# RAB6-interacting golgin (GORAB), Homo sapiens [Q5T7V8]

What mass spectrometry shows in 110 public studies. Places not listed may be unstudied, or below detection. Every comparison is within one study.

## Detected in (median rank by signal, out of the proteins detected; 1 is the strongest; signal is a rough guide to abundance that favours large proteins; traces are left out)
soleus muscle	#1900 of 5800 (1 study)
A549-ACE2 cells (Homo sapiens with Severe acute respiratory syndrome-related coronavirus)	#2100 of 5700 (1 study)
MFM223 and MDA-MB-231 cells	#2400 of 6900 (1 study)
A549-ACE2 cells (Homo sapiens with Severe acute respiratory syndrome coronavirus 2)	#2200 of 5700 (1 study)
A549-ACE2 cells	#2500 of 5700 (1 study)
cardiac organoids	#2800 of 6600 (1 study)
A549 cells (Homo sapiens with Severe acute respiratory syndrome coronavirus 2)	#2500 of 4500 (1 study)
NCI-H929 cells	#3500 of 8500 (1 study)
mesenchymal stem cells	#3300 of 6800 (1 study)
retinal pigment epithelium	#3600 of 7100 (1 study)
JJN-3 cells	#4000 of 8400 (1 study)
KYSE-270 cells	#4000 of 8300 (1 study)
colon organoids	#3700 of 6800 (1 study)
SKOV3-IP1 cells	#3600 of 6300 (1 study)
MDA-MB-468 cells	#4300 of 8800 (2 studies, 3300 to 5200)
fibroblasts (Homo sapiens with Human betaherpesvirus 5)	#3800 of 6900 (1 study)
TT cells	#4200 of 8100 (1 study)
LM3 cells	#3400 of 5300 (1 study)
LM2 cells	#3900 of 7100 (1 study)
mesangial cells	#3900 of 6800 (1 study)
22Rv1 cells	#4000 of 7300 (1 study)
HAP1 cells	#4300 of 8300 (2 studies, 4200 to 4300)
MD55A3 cells	#4200 of 7700 (1 study)
pancreas	#3800 of 6200 (1 study)
tumor	#3800 of 6200 (1 study)
K029A cells	#3900 of 6600 (1 study)
osteosarcoma cells	#4100 of 7100 (1 study)
ARPE-19 cells	#4500 of 8300 (1 study)
SEM cells	#4500 of 8100 (1 study)
U2OS cells	#4600 of 8000 (2 studies, 4200 to 5000)
dermal fibroblasts	#3900 of 5800 (2 studies, 3800 to 4000)
HEK293T cells	#4300 of 7000 (5 studies, 3200 to 4900)
HFFF2 cells	#4200 of 6700 (1 study)
MDA-MB-231 cells	#5000 of 9300 (5 studies, 3000 to 6300)
cultured breast cell line	#4400 of 6900 (1 study)
SU.86.86 cells	#4700 of 7900 (1 study)
fibroblasts	#4400 of 7000 (2 studies, 4100 to 4700)
osteoblasts	#4400 of 7100 (1 study)
GSC456 glioblastoma stem cells	#4400 of 7000 (1 study)
bone marrow mesenchymal stem cells	#4400 of 7100 (1 study)
midbrain organoids	#4200 of 6300 (1 study)
articular chondrocytes	#4500 of 7200 (1 study)
Ishikawa cells	#4400 of 6800 (1 study)
DAOY cells	#4500 of 7000 (1 study)
giant cell tumor of bone cells	#4500 of 7000 (1 study)
HFFF2 cells (Homo sapiens with Human betaherpesvirus 5)	#4500 of 6800 (1 study)
SK-MEL-28 cells	#5600 of 11000 (1 study)
fibroblasts (Homo sapiens with human cytomegalovirus)	#4400 of 6600 (1 study)
A549 cells	#5100 of 8600 (2 studies, 3900 to 6300)
AsPC-1 cells	#4500 of 6700 (1 study)
fibroblasts (Homo sapiens with Murine respirovirus)	#4700 of 7300 (1 study)
A375 cells	#5000 of 8000 (5 studies, 2700 to 5400)
hTERT RPE-1 cells	#4900 of 7800 (2 studies, 4000 to 5800)
cancer cell lines	#4800 of 7300 (1 study)
1BR3-hTERT cells	#4800 of 7400 (1 study)
TIG-3 cells	#4600 of 6700 (1 study)
urothelial cells	#4900 of 7500 (1 study)
IMR-90 cells	#4900 of 7500 (1 study)
OPM-2 cells	#5100 of 8100 (1 study)
urothelial cells (Homo sapiens with BK polyomavirus)	#4900 of 7500 (1 study)
renal proximal tubular epithelial cells	#5000 of 7500 (1 study)
renal proximal tubular epithelial cells (Homo sapiens with BK polyomavirus)	#5000 of 7500 (1 study)
BT-549 cells	#5000 of 7500 (1 study)
MIA PaCa-2 cells	#4800 of 7000 (1 study)
valve interstitial cells	#5100 of 7600 (1 study)
kidney tubular epithelial cells	#5600 of 9200 (1 study)
U-87 MG cells	#5100 of 7400 (1 study)
LS180 cells	#6200 of 11000 (1 study)
A-498 cells	#5100 of 7400 (1 study)
SW480 cells	#5600 of 8500 (1 study)
1321N1 cells	#6300 of 11000 (1 study)
SH-SY5Y cells	#5900 of 9400 (4 studies, 5500 to 6600)
MCF-7 cells	#5400 of 7800 (3 studies, 4300 to 6200)
colorectal tumor	#6300 of 10000 (1 study)
HT-1080 cells	#5900 of 8900 (1 study)
embryonic stem cells	#6200 of 9300 (2 studies, 6200 to 6300)
foreskin fibroblasts	#6100 of 9000 (1 study)
HCT116 cells	#6800 of 11000 (1 study)
induced pluripotent stem cells	#6500 of 9600 (1 study)
lung	#6600 of 9800 (2 studies, 5800 to 7500)
embryoid bodies	#6600 of 9500 (1 study)
Huh7 cells	#7200 of 11000 (1 study)

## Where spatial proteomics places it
nucleus (UniProt gives cytoplasm and Golgi)	NCI-H1568 cells, NCI-H1975 cells, NCI-H2009 cells, NCI-H727 cells
golgi apparatus	SGBS adipocytes

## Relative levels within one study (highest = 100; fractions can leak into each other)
TT cells 100, KYSE-270 cells 83, SU.86.86 cells 63, COR-L24 cells 34

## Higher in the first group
gemcitabine (20 nM, 24 h) vs untreated, in human A375 melanoma cells: 1.5x (n=3)
vemurafenib (24 h) vs untreated, in human A375 melanoma cells: 1.7x (n=3)
CR-1-31-B (10 nM, 36 h) vs DMSO, in BRAF-inhibitor-resistant human A375R melanoma cells selected with PLX4032: 1.5x (n=4)
auxin-induced UPF1 depletion (12 h) vs DMSO, in human HCT116 cells with auxin-inducible degron-tagged UPF1: 2.1x (n=3)
auxin-induced UPF1 depletion (15 h) vs DMSO, in human HCT116 cells with auxin-inducible degron-tagged UPF1: 1.9x (n=5)
auxin-induced UPF1 depletion (18 h) vs DMSO, in human HCT116 cells with auxin-inducible degron-tagged UPF1: 2.3x (n=5)
auxin-induced UPF1 depletion (24 h) vs DMSO, in human HCT116 cells with auxin-inducible degron-tagged UPF1: 2.5x (n=4)
chronic heat stress 39 °C for 4 days vs 37 °C, Hsp90α knockout, in human HEK293T cells: 2.1x (n=3)
chronic heat stress 39 °C for 4 days vs 37 °C, Hsp90β knockout, in human HEK293T cells: 1.5x (n=3)
narciclasine (24 h) vs DMSO, in human HMC3 microglial cells: 1.8x (n=3)
Torin2 (24 h) vs DMSO, in human HMC3 microglial cells: 1.9x (n=3)
FAM134C-GFP rescue vs double knockout without rescue, in human H9 embryonic stem cell-derived induced neurons at day 12 of differentiation: 1.3x (n=3)
passage 0 vs day 17 of differentiation, in human induced pluripotent stem cells differentiated into keratinocytes in culture: 2.2x (n=5)
doxycycline-induced CDS2 knockout vs DMSO vehicle, in human OMM2.5 uveal melanoma cells expressing Cas9 with a doxycycline-inducible CDS2 sgRNA: 1.4x (n=3)
JWJ-01-306 (5 days) vs DMSO, in human pancreatic ductal adenocarcinoma cells: 1.8x (n=3)
sotorasib plus JWJ-01-306 vs sotorasib alone (5 days), in human pancreatic ductal adenocarcinoma cells: 1.7x (n=3)
day 59 duct-like organoids vs day 13 pancreatic progenitors, in pancreatic cells differentiated in vitro from human embryonic stem cell line HUES8: 1.6x (n=3)
10 µM TBBPA vs DMSO (8 days), in in vitro differentiated human SGBS adipocytes: 2x (n=4)
10 µM TCBPA vs DMSO (8 days), in in vitro differentiated human SGBS adipocytes: 1.6x (n=4)
temozolomide for 6 days vs untreated, in human U251 glioblastoma cells under continuous temozolomide treatment: 1.6x (n=5)
temozolomide for 10 days vs untreated, in human U251 glioblastoma cells under continuous temozolomide treatment: 1.5x (n=5)

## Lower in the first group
PeS-9 (4 µM, 48 h) vs DMSO vehicle, in human 22Rv1 prostate cancer cells: 2.1x (n=3)
cortical organoids (IDMA medium) vs undifferentiated iPSCs, in 10-week cortical organoids differentiated from human induced pluripotent stem cells vs human induced pluripotent stem cells (UCLiOO017-A-1 line): quantified only in iPSC (n=3)
HSV-1 infection 48 h vs 0 h, in human gingival fibroblasts cultured in vitro: 1.6x (n=3)
MG132 vs DMSO in cysteine-free medium, in human HEK293T cells: 1.5x (n=4)
day 7 of neuronal induction vs undifferentiated iPSCs, in human iPSC-derived cells carrying doxycycline-inducible NGN2, cultured feeder-free: 1.6x (n=3)
day 7 of differentiation vs day 0 iPSCs, in human Ff-I01 iPSCs differentiated into hepatocyte-like cells in 2D culture: 1.6x (n=3)
large cell neuroendocrine carcinoma vs adenocarcinoma, in early-stage non-small cell lung cancer tumours: 1.3x (n=10)
palbociclib (7 days) vs DMSO, in serum-containing medium, in human MDA-MB-231 breast cancer cells: 1.4x (n=2)
palbociclib (7 days) vs DMSO, serum-free medium for the last 24 h, in human MDA-MB-231 breast cancer cells: 1.4x (n=3)
radioresistant vs parental (radiosensitive), in human MDA-MB-231 triple-negative breast cancer cells: 5.8x (n=3)
palbociclib (24 h) vs DMSO, in human MM.1S multiple myeloma cells: 1.3x (n=2)
MZ1-resistant vs parental, in human SUM159 breast cancer cells: 2.2x (n=4)

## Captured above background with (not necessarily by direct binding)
Kir2.1 Δ314-315 mutant BioID vs transmembrane control BioID, in BirA*-FLAG bait BioID streptavidin pull-downs from human Flp-In T-REx 293 cells: quantified only in Kir2.1 mutant (n=3)
SCYL1(WT)-BirA vs BirA only, in streptavidin pull-downs from human MCF-7 SCYL1 knockout cells expressing BirA fusion proteins: 2.5x (n=12)
IFNAR1-TurboID vs Lyn11-GFP-TurboID, both with IFN-α2 for 60 min, in streptavidin pull-downs of biotinylated proteins from human MRC-5/hTERT lung fibroblasts expressing TurboID fusions: quantified only in IFNAR1 60 min (n=3)

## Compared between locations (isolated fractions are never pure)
nucleus vs whole cell input, in human neural stem cells: 1.6x lower (n=4)
nucleus vs cytosol, in human neural stem cells: 1.8x lower (n=4)

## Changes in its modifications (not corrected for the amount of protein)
S93 phosphorylation (Q5T7V8): 10% serum (10 min) vs untreated, in human BT-474 cells: 84x higher (n=4)